# Chlorocebus sabaeus TTYH3 Protein tweety homolog [A0A0D9RYE6]

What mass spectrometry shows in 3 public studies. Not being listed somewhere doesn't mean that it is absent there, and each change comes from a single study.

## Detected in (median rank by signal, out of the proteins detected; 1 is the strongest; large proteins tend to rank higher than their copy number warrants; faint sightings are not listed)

COS-7 cells; no. 1900 of 7900 (1 study)
Vero E6 cells (Chlorocebus sabaeus with Severe acute respiratory syndrome coronavirus 2); no. 3100 of 4400 (1 study)

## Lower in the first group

Vero E6 African green monkey kidney cells | SARS-CoV-2 infection (24 h) vs mock | 1.5× (n=3)